## Protein content of the normal-hearing adult mouse cochlea [1-320 of 1282]

Whole cochleae were dissected from young adult male BALB/c mice, about a month old, whose normal hearing was confirmed by auditory brainstem responses. They were homogenized in urea buffer, and the proteins were measured by label-free mass spectrometry. The whole organ includes the bony capsule, the lateral wall, the sensory epithelium, the spiral ganglion and its nerve fibres, and the blood within these tissues.

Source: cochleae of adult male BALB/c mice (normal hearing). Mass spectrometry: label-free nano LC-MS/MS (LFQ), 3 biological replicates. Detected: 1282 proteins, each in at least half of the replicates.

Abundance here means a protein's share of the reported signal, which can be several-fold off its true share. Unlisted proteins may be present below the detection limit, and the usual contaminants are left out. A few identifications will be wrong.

gene	abundance (%)	found in
Hbb-b1	10	3/3
Hba	8.5	3/3
Alb	5.4	3/3
Actg1	4.8	3/3
Hbb-b2	2.7	3/3
Coch	2.6	3/3
Ahsg	1.9	3/3
Ca3	1.5	3/3
Tubb4b	1.4	3/3
Hist1h2ap/Hist1h2ao/Hist1h2an/…	1.2	3/3
Ppia	1.2	3/3
Tuba1b	1.2	3/3
Gapdh	1.2	3/3
H2bc18	1.2	3/3
Eno1	1.1	3/3
Atp5f1b	0.99	3/3
Hspa8	0.98	3/3
Ckb	0.97	3/3
Tf	0.83	3/3
Vim	0.79	3/3
Fbxo2	0.7	3/3
Pkm	0.68	3/3
Aldoa	0.68	3/3
Lgals1	0.63	3/3
Atp5f1a	0.6	3/3
Pgk1	0.59	3/3
Cfl1	0.48	3/3
Tpi1	0.48	3/3
Hnrnpa2b1	0.46	3/3
Pebp1	0.44	3/3
Tpm1	0.44	3/3
Hsp90ab1	0.44	3/3
Ldhb	0.43	3/3
Actn4	0.42	3/3
Tkt	0.41	3/3
Ca2	0.4	3/3
Ywhaz	0.39	3/3
Prdx1	0.39	3/3
Pgam1	0.38	3/3
Pdia3	0.38	3/3
Eef1a1	0.38	3/3
Nefl	0.35	3/3
Hspa5	0.35	3/3
Mpz	0.34	3/3
Mdh2	0.34	3/3
Prdx2	0.33	3/3
Dpysl2	0.32	3/3
Hnrnpk	0.32	3/3
Serpina3k	0.31	3/3
Mbp	0.31	3/3
Serpinh1	0.3	3/3
Ldha	0.29	3/3
Vcp	0.28	3/3
Sod1	0.28	3/3
Apoa1	0.28	3/3
Skp1	0.28	3/3
Pfn1	0.27	3/3
Tln1	0.27	3/3
Mdh1	0.26	3/3
Glul	0.26	3/3
H4c1	0.26	3/3
S100b	0.25	3/3
Epyc	0.25	3/3
Myh9	0.25	3/3
Lmnb1	0.24	3/3
Nefm	0.24	3/3
Prdx5	0.23	3/3
Aco2	0.22	3/3
Hnrnpa3	0.22	3/3
Flna	0.22	3/3
Cltc	0.21	3/3
S100a9	0.21	3/3
Ywhae	0.21	3/3
Tubb5	0.2	3/3
Ngp	0.2	3/3
Eef2	0.2	3/3
Actn1	0.2	3/3
Ttr	0.2	3/3
Gsn	0.2	3/3
Lmna	0.19	3/3
Myl6	0.18	3/3
Cnmd	0.18	3/3
Prdx6	0.18	3/3
Apod	0.18	3/3
Hsp90b1	0.18	3/3
Nefh	0.18	3/3
Sptan1	0.18	3/3
Gpi	0.17	3/3
Aldh2	0.17	3/3
Gtf2i	0.16	3/3
Thbs1	0.16	3/3
Rpsa	0.16	3/3
Got2	0.16	3/3
Hspd1	0.16	3/3
Ceacam16	0.16	3/3
Lum	0.16	3/3
Calm3/Calm2/Calm1	0.16	3/3
Arhgdia	0.16	3/3
Calr	0.15	3/3
Glo1	0.15	3/3
P4hb	0.15	3/3
Park7	0.14	3/3
Wdr1	0.14	3/3
Tecta	0.14	3/3
Nme1	0.14	3/3
Myh1	0.13	3/3
Uba1	0.13	3/3
H3-3a/H3-5	0.13	3/3
Gstm1	0.13	3/3
Dbi	0.13	3/3
Rack1	0.13	3/3
Mif	0.13	3/3
Cap1	0.13	3/3
Lcp1	0.13	3/3
Sptbn1	0.13	3/3
Gfap	0.13	3/3
Pcbp1	0.12	3/3
Ltf	0.12	3/3
Gstp1/Gstp2	0.12	3/3
Got1	0.12	3/3
Tpm4	0.12	3/3
Apoe	0.12	3/3
Hsp90aa1	0.11	3/3
Slc12a2	0.11	3/3
Vcl	0.11	3/3
Chil3	0.11	3/3
Pzp	0.11	3/3
Msn	0.11	3/3
Taldo1	0.11	3/3
Cct2	0.11	3/3
Gsta4	0.11	3/3
Ina	0.11	3/3
Clu	0.11	3/3
Col1a1	0.1	3/3
Pdia6	0.098	3/3
H2ac20/Hist2h2aa1	0.095	3/3
Pgls	0.094	3/3
Arhgdib	0.093	3/3
Tagln2	0.093	3/3
Etfa	0.092	3/3
Dstn	0.091	3/3
Anxa1	0.091	3/3
Ctsd	0.09	3/3
Eif4a1	0.09	3/3
Cct5	0.089	3/3
Myl1	0.089	3/3
Cndp2	0.088	3/3
Serpina1b/Serpina1e	0.087	3/3
Atox1	0.087	3/3
Hnrnpm	0.087	3/3
Plec	0.086	3/3
Blvrb	0.086	3/3
Hnrnpa1	0.085	3/3
Eef1d	0.084	3/3
Atp1a1	0.084	3/3
Gdi2	0.084	3/3
Rnh1	0.083	3/3
Hnrnpf	0.083	3/3
Phgdh	0.082	3/3
Hspe1	0.082	3/3
Hspb1	0.081	3/3
Coro1a	0.081	3/3
Eef1g	0.079	3/3
Ywhab	0.079	3/3
Cox6b1	0.078	3/3
Tuba1a/Tuba3a	0.077	3/3
Dpysl3	0.077	3/3
Csrp1	0.077	3/3
Akr1b1	0.077	3/3
Ywhaq	0.077	3/3
Gnb1	0.076	3/3
Eif5a	0.076	3/3
Hspg2	0.073	3/3
Stip1	0.073	3/3
Anxa2	0.073	3/3
Ran	0.072	3/3
Hnrnpl	0.072	3/3
Prx	0.071	3/3
Lta4h	0.071	3/3
Rps12	0.071	3/3
Akr1a1	0.071	3/3
Hnrnpu	0.07	3/3
Hspa4	0.07	3/3
Hint1	0.07	3/3
Acan	0.07	3/3
Capza2	0.07	3/3
Ces1c	0.069	3/3
Actr3	0.069	3/3
Khsrp	0.069	3/3
Ahcy	0.069	3/3
Tpm3	0.068	3/3
Nme2	0.068	3/3
Eno2	0.067	3/3
Rplp1	0.066	3/3
Ywhag	0.066	3/3
Calb2	0.066	3/3
Ddt	0.066	3/3
Tardbp	0.065	3/3
Hnrnpd	0.065	3/3
Rbp1	0.065	3/3
Clic1	0.065	3/3
Tcp1	0.064	3/3
Actb	0.064	3/3
Stmn1	0.064	3/3
Acat1	0.064	3/3
Ptgds	0.063	3/3
Ywhah	0.062	3/3
Sdha	0.062	3/3
Myl11	0.062	2/3
C3	0.061	3/3
Ppp2r1a	0.061	3/3
Prdx4	0.061	3/3
Cotl1	0.061	3/3
Rplp2	0.06	3/3
Hnrnph1	0.06	3/3
Ahcyl2	0.059	3/3
Apoa2	0.059	3/3
S100a1	0.059	3/3
Cct8	0.059	3/3
Ogn	0.059	3/3
Septin11	0.059	3/3
Glud1	0.057	3/3
Hspa9	0.056	3/3
Cct6a	0.056	3/3
Dld	0.056	3/3
Alad	0.056	3/3
Apoa4	0.055	3/3
Sfpq	0.054	3/3
Hpx	0.054	3/3
Flnb	0.053	3/3
H1-4	0.053	3/3
Rps3	0.053	3/3
Col1a2	0.053	3/3
Idh1	0.053	3/3
Idh3a	0.052	3/3
Etfb	0.052	3/3
Cct3	0.052	3/3
Glod4	0.051	3/3
Septin2	0.051	3/3
Idh2	0.051	3/3
Anxa5	0.049	3/3
Psap	0.048	3/3
Camp	0.047	3/3
Nono	0.047	3/3
Pgd	0.047	3/3
Rrbp1	0.047	3/3
Myl12b	0.047	3/3
Mtpn	0.046	3/3
S100a8	0.046	3/3
Ctsb	0.046	3/3
Mug1	0.046	3/3
Ckm	0.046	3/3
Pcbp2	0.045	3/3
Ddx5	0.045	3/3
Cbr1	0.045	3/3
Serpina1c	0.044	3/3
Iqgap1	0.044	3/3
Cct4	0.044	3/3
Ptbp1	0.044	3/3
Cnp	0.043	3/3
Pabpc1	0.043	3/3
Kctd12	0.043	3/3
Lyz2	0.043	3/3
Tpt1	0.043	3/3
Gpx1	0.043	3/3
Erh	0.043	3/3
H2az2/H2az1	0.042	3/3
Atp6v1b2	0.042	3/3
Hnrnpab	0.042	3/3
Oat	0.042	3/3
Fn1	0.042	3/3
Acaa2	0.041	3/3
Ndrg1	0.041	3/3
Calu	0.041	3/3
Esd	0.041	3/3
Rpl12	0.041	3/3
Hadha	0.04	3/3
Aldh1a1	0.04	3/3
Phb1	0.04	3/3
Dctn2	0.04	3/3
Ddx39b/Ddx39a	0.04	3/3
Tmsb4x	0.04	3/3
Spr	0.039	3/3
Cnn3	0.039	3/3
Gnb2	0.039	3/3
Pdxk	0.039	3/3
Gstm2	0.039	3/3
Hmgb2	0.039	2/3
Psma5	0.038	3/3
Crip2	0.038	3/3
Psma7	0.038	3/3
Prpf19	0.038	3/3
Arf1/Arf3/Arf2	0.038	3/3
Serpinf1	0.038	3/3
Lmnb2	0.037	3/3
Fh	0.037	3/3
Cryab	0.037	3/3
S100a10	0.037	3/3
Vps35	0.036	3/3
Pdhb	0.036	3/3
Adh5	0.036	3/3
Pdcd6ip	0.036	3/3
Ranbp1	0.036	3/3
Capzb	0.036	3/3
Cbx3	0.035	3/3
Ganab	0.035	3/3
Tpm2	0.035	3/3
Trim28	0.035	3/3
Prtn3	0.035	3/3
Tuba4a	0.035	3/3
G6pdx	0.035	3/3
Gc	0.034	3/3
Atp6v1a	0.034	3/3
Echs1	0.034	3/3
Tufm	0.034	3/3
Gatd3	0.034	3/3
Eif1	0.034	3/3
Fasn	0.034	3/3
Psmb6	0.034	3/3
Ncl	0.034	3/3

Hemoglobin chains, albumin, serotransferrin and other plasma proteins rank near the top, which reflects blood in the dissected tissue. Cochlin, an abundant extracellular matrix protein of the inner ear linked to human deafness, and the inner-ear-enriched Fbxo2 stand out among tissue proteins. Myelin protein P0 and myelin basic protein come from the glia that wrap the auditory nerve.